**Arabidopsis thaliana Probable protein phosphatase 2C 26 (At2g30170)**

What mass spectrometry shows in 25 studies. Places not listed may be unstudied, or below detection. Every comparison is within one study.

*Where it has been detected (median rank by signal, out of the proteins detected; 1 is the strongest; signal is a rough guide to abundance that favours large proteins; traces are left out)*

• rosette; no. 1400 of 4600 (2 studies, 520 to 2200)
• leaf; no. 1500 of 3000 (7 studies, 740 to 3000)
• seedling; no. 2100 of 5400 (8 studies, middle half 2000 to 2600)
• shoot; no. 2700 of 4400 (3 studies, 1600 to 3000)
• whole plant; no. 3800 of 6500 (3 studies, 2000 to 5200)

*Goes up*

• whole seedlings of Arabidopsis thaliana Col-0 grown 3 days in the dark; 96 h white light vs 0 h (etiolated): 4.3x (n=3)

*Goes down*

• leaves of mature rosette of Arabidopsis thaliana; ciaf1-1 mutant vs wild type Col-0: 1.5x (n=2)
• leaves of 28-day-old Arabidopsis thaliana plants; pNHP1 line vs wild type: 1.6x (n=3)
• leaves of 28-day-old Arabidopsis thaliana plants; pNHP2 line vs wild type: 1.6x (n=3)
• leaves of 5-week-old Arabidopsis thaliana Col-0 plants; 8 h high light vs normal light: 1.5x (n=4)
• 3-day-old Arabidopsis thaliana seedlings; bpg2-2 mutant vs wild type: 5x (n=3)
• 3-day-old Arabidopsis thaliana seedlings; bpg2 mutant with heterozygous uS10c deletion vs wild type: 7.2x (n=3)
• seedlings of Arabidopsis thaliana Col-0; 150 mM NaCl for 2 days vs untreated, in Col-0: 3.1x (n=3)
• shoots of 14-day-old Arabidopsis thaliana seedlings grown on MS Gelzan plates; proUBQ10::sfGFP-MfnG (OMY-producing) vs wild type: 2.3x (n=3)
• Arabidopsis thaliana plants; carbon starvation vs control with carbon, in atg5 knockout: 1.9x (n=4)
• Arabidopsis thaliana plants; carbon starvation vs control with carbon, in atg7 knockout: 1.5x (n=4)